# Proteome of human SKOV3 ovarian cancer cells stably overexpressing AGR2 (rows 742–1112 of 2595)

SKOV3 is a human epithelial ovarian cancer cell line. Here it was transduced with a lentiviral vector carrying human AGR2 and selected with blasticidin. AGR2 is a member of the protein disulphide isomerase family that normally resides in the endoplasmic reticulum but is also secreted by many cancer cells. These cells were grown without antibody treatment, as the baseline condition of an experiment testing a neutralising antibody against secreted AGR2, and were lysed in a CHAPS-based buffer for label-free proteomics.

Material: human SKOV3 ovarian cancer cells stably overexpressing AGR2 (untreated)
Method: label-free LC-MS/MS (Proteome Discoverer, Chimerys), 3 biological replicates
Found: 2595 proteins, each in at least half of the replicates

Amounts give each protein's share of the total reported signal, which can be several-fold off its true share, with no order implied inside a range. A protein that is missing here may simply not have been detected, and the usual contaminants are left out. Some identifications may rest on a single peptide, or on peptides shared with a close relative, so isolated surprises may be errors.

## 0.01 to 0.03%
ACACA – Acetyl-CoA carboxylase 1
ACAT2 – Acetyl-CoA acetyltransferase, cytosolic
ACO2 – Aconitate hydratase, mitochondrial
ACP1 – Low molecular weight phosphotyrosine protein phosphatase
ACSL3 – Fatty acid CoA ligase Acsl3
ACTL6A – Actin-like protein 6A
ADK – Adenosine kinase
ADRM1 – Proteasomal ubiquitin receptor ADRM1
ADSS2 – Adenylosuccinate synthetase isozyme 2
AFG3L2 – Mitochondrial inner membrane m-AAA protease component AFG3L2
AIFM1 – Apoptosis-inducing factor 1, mitochondrial
AIMP1 – Aminoacyl tRNA synthase complex-interacting multifunctional protein 1
AK4 – Adenylate kinase 4, mitochondrial
AKR1A1 – Aldo-keto reductase family 1 member A1
ALDH1B1 – Aldehyde dehydrogenase X, mitochondrial
ALDH9A1 – 4-trimethylaminobutyraldehyde dehydrogenase
AP2B1 – AP-2 complex subunit beta
APOL2 – Apolipoprotein L2
ARHGAP29 – Rho GTPase-activating protein 29
ARPC4 – Actin-related protein 2/3 complex subunit 4
ASPH – Aspartyl/asparaginyl beta-hydroxylase
ATP1B3 – Sodium/potassium-transporting ATPase subunit beta-3
ATP5F1D – ATP synthase F(1) complex subunit delta, mitochondrial
ATP5F1E – ATP synthase F(1) complex subunit epsilon, mitochondrial
ATP5MC3 – ATP synthase F(0) complex subunit C3, mitochondrial
ATP5PF – ATP synthase peripheral stalk subunit F6, mitochondrial
ATP6V1A – V-type proton ATPase catalytic subunit A
BIN1 – Myc box-dependent-interacting protein 1
BLVRA – Biliverdin reductase A
BLVRB – Flavin reductase (NADPH)
BSG – Basigin
BTF3L4 – Transcription factor BTF3 homolog 4
C1QBP – Complement component 1 Q subcomponent-binding protein, mitochondrial
CAPN1 – Calpain-1 catalytic subunit
CARHSP1 – Calcium-regulated heat-stable protein 1
CD2AP – CD2-associated protein
CD63 – CD63 antigen
CES2 – Cocaine esterase
CHMP1A – Charged multivesicular body protein 1a
CHORDC1 – Cysteine and histidine-rich domain-containing protein 1
CHP1 – Calcineurin B homologous protein 1
CKB – Creatine kinase B-type
CNP – 2',3'-cyclic-nucleotide 3'-phosphodiesterase
COPS2 – COP9 signalosome complex subunit 2
COPS3 – COP9 signalosome complex subunit 3
COPS4 – COP9 signalosome complex subunit 4
CPSF7 – Cleavage and polyadenylation specificity factor subunit 7
CRTAP – Cartilage-associated protein
CSNK2B – Casein kinase II subunit beta
CTPS1 – CTP synthase 1
CTSZ – Cathepsin Z
DBI – Acyl-CoA-binding protein
DDOST – Dolichyl-diphosphooligosaccharide--protein glycosyltransferase 48 kDa subunit
DDX42 – ATP-dependent RNA helicase DDX42
DECR1 – 2,4-dienoyl-CoA reductase [(3E)-enoyl-CoA-producing], mitochondrial
DENR – Density-regulated protein
DIABLO – Diablo IAP-binding mitochondrial protein
DNAJC9 – DnaJ homolog subfamily C member 9
DNM2 – Dynamin-2
DNMT1 – DNA (cytosine-5)-methyltransferase 1
DPYSL3 – Dihydropyrimidinase-related protein 3
DUSP3 – Dual specificity protein phosphatase 3
EEA1 – Early endosome antigen 1
EIF3D – Eukaryotic translation initiation factor 3 subunit D
EIF3H – Eukaryotic translation initiation factor 3 subunit H
ENSA – Alpha-endosulfine
ERO1A – ERO1-like protein alpha
ERP44 – Endoplasmic reticulum resident protein 44
F3 – Tissue factor
FDPS – Farnesyl pyrophosphate synthase
FERMT2 – Fermitin family homolog 2
FXR1 – RNA-binding protein FXR1
G3BP2 – Ras GTPase-activating protein-binding protein 2
GARS1 – Glycine--tRNA ligase
GBE1 – 1,4-alpha-glucan-branching enzyme
GET3 – ATPase GET3
GLOD4 – Glyoxalase domain-containing protein 4
GRB2 – Growth factor receptor-bound protein 2
GRHPR – Glyoxylate reductase/hydroxypyruvate reductase
GRPEL1 – GrpE protein homolog 1, mitochondrial
GRSF1 – G-rich sequence factor 1
GTF2I – General transcription factor II-I
H1-5 – Histone H1.5
H4C1 – Histone H4
HCFC1 – Host cell factor 1
HGS – Hepatocyte growth factor-regulated tyrosine kinase substrate
HNRNPA3 – Heterogeneous nuclear ribonucleoprotein A3
HNRNPAB – Heterogeneous nuclear ribonucleoprotein A/B
HNRNPUL1 – Heterogeneous nuclear ribonucleoprotein U-like protein 1
HSDL2 – Hydroxysteroid dehydrogenase-like protein 2
HUWE1 – E3 ubiquitin-protein ligase HUWE1
IARS1 – Isoleucine--tRNA ligase, cytoplasmic
IDH3A – Isocitrate dehydrogenase [NAD] subunit alpha, mitochondrial
IST1 – IST1 homolog
IVD – Isovaleryl-CoA dehydrogenase, mitochondrial
KLC1 – Kinesin light chain 1
L1CAM – Neural cell adhesion molecule L1
LAMC1 – Laminin subunit gamma-1
LAMP2 – Lysosome-associated membrane glycoprotein 2
LANCL1 – Glutathione S-transferase LANCL1
MAT2B – Methionine adenosyltransferase 2 subunit beta
MATR3 – Matrin-3
ME1 – NADP-dependent malic enzyme
METAP2 – Methionine aminopeptidase 2
MOB1B – MOB kinase activator 1B
MTPN – Myotrophin
MYDGF – Myeloid-derived growth factor
MYO1B – Unconventional myosin-Ib
NAA10 – N-alpha-acetyltransferase 10
NAA50 – N-alpha-acetyltransferase 50
NANS – N-acetylneuraminate-9-phosphate synthase
NDRG1 – Protein NDRG1
NT5DC1 – 5'-nucleotidase domain-containing protein 1
NUCB1 – Nucleobindin-1
OAT – Ornithine aminotransferase, mitochondrial
P3H1 – Prolyl 3-hydroxylase 1
PAFAH1B3 – Platelet-activating factor acetylhydrolase IB subunit alpha1
PCNP – PEST proteolytic signal-containing nuclear protein
PDCD10 – Programmed cell death protein 10
PDHA1 – Pyruvate dehydrogenase E1 component subunit alpha, somatic form, mitochondrial
PEA15 – Astrocytic phosphoprotein PEA-15
PFAS – Phosphoribosylformylglycinamidine synthase
PFDN1 – Prefoldin subunit 1
PFDN2 – Prefoldin subunit 2
PFDN5 – Prefoldin subunit 5
PFKL – ATP-dependent 6-phosphofructokinase, liver type
PGLS – 6-phosphogluconolactonase
PGRMC1 – Membrane-associated progesterone receptor component 1
PGRMC2 – Membrane-associated progesterone receptor component 2
PHB1 – Prohibitin 1
PNP – Purine nucleoside phosphorylase
POR – NADPH--cytochrome P450 reductase
PPA2 – Inorganic pyrophosphatase 2, mitochondrial
PPID – Peptidyl-prolyl cis-trans isomerase D
PPP1CA – Serine/threonine-protein phosphatase PP1-alpha catalytic subunit
PRDX4 – Peroxiredoxin-4
PRKAR2A – cAMP-dependent protein kinase type II-alpha regulatory subunit
PRPS1 – Ribose-phosphate pyrophosphokinase 1
PRRC2C – Protein PRRC2C
PSMA2 – Proteasome subunit alpha type-2
PSMB3 – Proteasome subunit beta type-3
PSMD10 – 26S proteasome non-ATPase regulatory subunit 10
PSMD5 – 26S proteasome non-ATPase regulatory subunit 5
PSME2 – Proteasome activator complex subunit 2
PTGIS – Prostacyclin synthase
PTK7 – Inactive tyrosine-protein kinase 7
PTPN11 – Tyrosine-protein phosphatase non-receptor type 11
PXN – Paxillin
RAB14 – Ras-related protein Rab-14
RAB5C – Ras-related protein Rab-5C
RALB – Ras-related protein Ral-B
RANBP2 – E3 SUMO-protein ligase RanBP2
RBBP7 – Histone-binding protein RBBP7
RBM25 – RNA-binding protein 25
RBM3 – RNA-binding protein 3
RBM8A – RNA-binding protein 8A
REXO2 – Oligoribonuclease, mitochondrial
RIC8A – Chaperone Ric-8A
RNF114 – E3 ubiquitin-protein ligase RNF114
RPA1 – Replication protein A 70 kDa DNA-binding subunit
RPL26 – Large ribosomal subunit protein uL24
RPL36A – Large ribosomal subunit protein eL42
RPS26 – Small ribosomal subunit protein eS26
RPS29 – Small ribosomal subunit protein uS14
RRAS2 – Ras-related protein R-Ras2
SAR1A – Small COPII coat GTPase SAR1A
SARNP – SAP domain-containing ribonucleoprotein
SEC23A – Protein transport protein Sec23A
SEC62 – Translocation protein SEC62
SEPTIN11 – Septin-11
SF1 – Splicing factor 1
SHTN1 – Shootin-1
SLC7A11 – Cystine/glutamate transporter
SMAP – Small acidic protein
SMC3 – Structural maintenance of chromosomes protein 3
SNAP29 – Synaptosomal-associated protein 29
SNRPA – U1 small nuclear ribonucleoprotein A
SOD2 – Superoxide dismutase [Mn], mitochondrial
SORD – Sorbitol dehydrogenase
SQSTM1 – Sequestosome-1
SRP68 – Signal recognition particle subunit SRP68
SRP72 – Signal recognition particle subunit SRP72
SRRM1 – Serine/arginine repetitive matrix protein 1
SRSF6 – Serine/arginine-rich splicing factor 6
STAU1 – Double-stranded RNA-binding protein Staufen homolog 1
STOML2 – Stomatin-like protein 2, mitochondrial
SUCLA2 – Succinate--CoA ligase [ADP-forming] subunit beta, mitochondrial
SUCLG1 – Succinate--CoA ligase [ADP/GDP-forming] subunit alpha, mitochondrial
SWAP70 – Switch-associated protein 70
TES – Testin
TFG – Protein TFG
THBS1 – Thrombospondin-1
THOP1 – Thimet oligopeptidase
TMOD3 – Tropomodulin-3
TMX1 – Thioredoxin-related transmembrane protein 1
TPD52 – Tumor protein D52
U2AF2 – Splicing factor U2AF 65 kDa subunit
UBA2 – SUMO-activating enzyme subunit 2
UBAP2L – Ubiquitin-associated protein 2-like
UBE2K – Ubiquitin-conjugating enzyme E2 K
UBE2Z – Ubiquitin-conjugating enzyme E2 Z
UBL5 – Ubiquitin-like protein 5
UBR4 – E3 ubiquitin-protein ligase UBR4
UBXN1 – UBX domain-containing protein 1
UMPS – Uridine 5'-monophosphate synthase
USO1 – General vesicular transport factor p115
VASP – Vasodilator-stimulated phosphoprotein
VBP1 – Prefoldin subunit 3
VPS26A – Vacuolar protein sorting-associated protein 26A
XRN2 – 5'-3' exoribonuclease 2
YARS2 – Tyrosine--tRNA ligase, mitochondrial
YTHDF2 – YTH domain-containing family protein 2
ZC3H15 – Zinc finger CCCH domain-containing protein 15
ZFR – Zinc finger RNA-binding protein

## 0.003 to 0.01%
AASDHPPT – L-aminoadipate-semialdehyde dehydrogenase-phosphopantetheinyl transferase
ABCF1 – ATP-binding cassette sub-family F member 1
ACOT7 – Cytosolic acyl coenzyme A thioester hydrolase
ACSL1 – Long-chain-fatty-acid--CoA ligase 1
ADSL – Adenylosuccinate lyase
AGFG1 – Arf-GAP domain and FG repeat-containing protein 1
AIP – AH receptor-interacting protein
AKR7A2 – Aflatoxin B1 aldehyde reductase member 2
AP1B1 – AP-1 complex subunit beta-1
AP3D1 – AP-3 complex subunit delta-1
APOE – Apolipoprotein E
ARGLU1 – Arginine and glutamate-rich protein 1
ARL3 – ADP-ribosylation factor-like protein 3
ARL6IP1 – ADP-ribosylation factor-like protein 6-interacting protein 1
ARPC5 – Actin-related protein 2/3 complex subunit 5
ATP5IF1 – ATPase inhibitor, mitochondrial
ATP5ME – ATP synthase F(0) complex subunit e, mitochondrial
CCAR1 – Cell division cycle and apoptosis regulator protein 1
CCDC6 – Coiled-coil domain-containing protein 6
CHMP3 – Charged multivesicular body protein 3
CHMP5 – Charged multivesicular body protein 5
CLUH – Clustered mitochondria protein homolog
COMT – Catechol O-methyltransferase
CPSF6 – Cleavage and polyadenylation specificity factor subunit 6
CYCS – Cytochrome c
CYRIB – CYFIP-related Rac1 interactor B
DDX6 – Probable ATP-dependent RNA helicase DDX6
DLAT – Dihydrolipoyllysine-residue acetyltransferase component of pyruvate dehydrogenase complex, mitochondrial
DLD – Dihydrolipoyl dehydrogenase, mitochondrial
DYNLRB1 – Dynein light chain roadblock-type 1
ECI2 – Enoyl-CoA delta isomerase 2
EIF1B – Eukaryotic translation initiation factor 1b
EIF2A – Eukaryotic translation initiation factor 2A
EIF3M – Eukaryotic translation initiation factor 3 subunit M
EIF6 – Eukaryotic translation initiation factor 6
ELAVL1 – ELAV-like protein 1
ENAH – Protein enabled homolog
FAM120A – Constitutive coactivator of PPAR-gamma-like protein 1
FARSA – Phenylalanine--tRNA ligase alpha subunit
FKBP2 – Peptidyl-prolyl cis-trans isomerase FKBP2
FLII – Protein flightless-1 homolog
FUS – RNA-binding protein FUS
GALE – UDP-glucose 4-epimerase
GCLM – Glutamate--cysteine ligase regulatory subunit
GEMIN4 – Gem-associated protein 4
GMFB – Glia maturation factor beta
GNB1 – Guanine nucleotide-binding protein G(I)/G(S)/G(T) subunit beta-1
H2AC4 – Histone H2A type 1-B/E
H3C1 – Histone H3.1
HADH – Hydroxyacyl-coenzyme A dehydrogenase, mitochondrial
HARS1 – Histidine--tRNA ligase, cytoplasmic
HDGFL2 – Hepatoma-derived growth factor-related protein 2
HMGB3 – High mobility group protein B3
HMGCS1 – Hydroxymethylglutaryl-CoA synthase, cytoplasmic
HNRNPDL – Heterogeneous nuclear ribonucleoprotein D-like
HNRNPH3 – Heterogeneous nuclear ribonucleoprotein H3
HSBP1 – Heat shock factor-binding protein 1
IGF2R – Cation-independent mannose-6-phosphate receptor
IMPA2 – Inositol monophosphatase 2
ITGAV – Integrin alpha-V
LMAN1 – Protein ERGIC-53
LPP – Lipoma-preferred partner
LUC7L2 – Putative RNA-binding protein Luc7-like 2
LYPLA1 – Acyl-protein thioesterase 1
LYPLA2 – Acyl-protein thioesterase 2
MAD2L1 – Mitotic spindle assembly checkpoint protein MAD2A
MAP2K2 – Dual specificity mitogen-activated protein kinase kinase 2
MCMBP – Mini-chromosome maintenance complex-binding protein
MCTS1 – Malignant T-cell-amplified sequence 1
MRPL12 – Large ribosomal subunit protein bL12m
MRRF – Ribosome-recycling factor, mitochondrial
MSH2 – DNA mismatch repair protein Msh2
MTDH – Protein LYRIC
MYH10 – Myosin-10
MYOF – Myoferlin
NAPA – Alpha-soluble NSF attachment protein
NAXE – NAD(P)H-hydrate epimerase
NCAPD2 – Condensin complex subunit 1
NCAPH – Condensin complex subunit 2
NCEH1 – Neutral cholesterol ester hydrolase 1
NCKAP1 – Nck-associated protein 1
NEDD8 – Ubiquitin-like protein NEDD8
NIPSNAP1 – Protein NipSnap homolog 1
NIT2 – Omega-amidase NIT2
NOMO1 – BOS complex subunit NOMO1
NOSIP – Nitric oxide synthase-interacting protein
NPC2 – NPC intracellular cholesterol transporter 2
NQO2 – Ribosyldihydronicotinamide dehydrogenase [quinone]
NSUN2 – RNA cytosine C(5)-methyltransferase NSUN2
NUCKS1 – Nuclear ubiquitous casein and cyclin-dependent kinase substrate 1
NUMB – Protein numb homolog
NUP98 – Nuclear pore complex protein Nup98-Nup96
PACSIN2 – Protein kinase C and casein kinase substrate in neurons protein 2
PAWR – PRKC apoptosis WT1 regulator protein
PDHB – Pyruvate dehydrogenase E1 component subunit beta, mitochondrial
PDLIM1 – PDZ and LIM domain protein 1
PDS5A – Sister chromatid cohesion protein PDS5 homolog A
PEF1 – Peflin
PFDN6 – Prefoldin subunit 6
PHF5A – PHD finger-like domain-containing protein 5A
PIN4 – Peptidyl-prolyl cis-trans isomerase NIMA-interacting 4
PIR – Pirin
PITRM1 – Presequence protease, mitochondrial
PLOD1 – Procollagen-lysine,2-oxoglutarate 5-dioxygenase 1
PPIL1 – Peptidyl-prolyl cis-trans isomerase-like 1
PPME1 – Protein phosphatase methylesterase 1
PRKCA – Protein kinase C alpha type
PRPF40A – Pre-mRNA-processing factor 40 homolog A
PSMG2 – Proteasome assembly chaperone 2
PTPA – Serine/threonine-protein phosphatase 2A activator
PYGL – Glycogen phosphorylase, liver form
RAP1B – Ras-related protein Rap-1b
RBBP4 – Histone-binding protein RBBP4
RFC2 – Replication factor C subunit 2
RFC4 – Replication factor C subunit 4
RPL36AL – Ribosomal protein eL42-like
RRM1 – Ribonucleoside-diphosphate reductase large subunit
RSU1 – Ras suppressor protein 1
RTN3 – Reticulon-3
SART3 – Spliceosome associated factor 3, U4/U6 recycling protein
SEC24C – Protein transport protein Sec24C
SERPINB9 – Serpin B9
SF3A3 – Splicing factor 3A subunit 3
SLC25A5 – ADP/ATP translocase 2
SLIRP – SRA stem-loop-interacting RNA-binding protein, mitochondrial
SNRPC – U1 small nuclear ribonucleoprotein C
SNRPF – Small nuclear ribonucleoprotein F
SNX1 – Sorting nexin-1
SNX6 – Sorting nexin-6
SNX9 – Sorting nexin-9
SSBP1 – Single-stranded DNA-binding protein, mitochondrial
TBCD – Tubulin-specific chaperone D
TBL1XR1 – F-box-like/WD repeat-containing protein TBL1XR1
TFRC – Transferrin receptor protein 1
THRAP3 – Thyroid hormone receptor-associated protein 3
TIMM13 – Mitochondrial import inner membrane translocase subunit Tim13
TIMM8B – Mitochondrial import inner membrane translocase subunit Tim8 B
TMA7 – Translation machinery-associated protein 7
TMED10 – Transmembrane emp24 domain-containing protein 10
TOMM70 – Mitochondrial import receptor subunit TOM70
TOP1 – DNA topoisomerase 1
TPM3 – Tropomyosin alpha-3 chain
TRAPPC3 – Trafficking protein particle complex subunit 3
TWF2 – Twinfilin-2
TYMS – Thymidylate synthase
U2AF1 – Splicing factor U2AF 35 kDa subunit
U2SURP – U2 snRNP-associated SURP motif-containing protein
UBAP2 – Ubiquitin-associated protein 2
UBE2V1 – Ubiquitin-conjugating enzyme E2 variant 1
UBE2V2 – Ubiquitin-conjugating enzyme E2 variant 2
UBTF – Nucleolar transcription factor 1
UFD1 – Ubiquitin recognition factor in ER-associated degradation protein 1
UFM1 – Ubiquitin-fold modifier 1
USP10 – Ubiquitin carboxyl-terminal hydrolase 10
USP7 – Ubiquitin carboxyl-terminal hydrolase 7
VAPB – Vesicle-associated membrane protein-associated protein B/C
ZNRD2 – Protein ZNRD2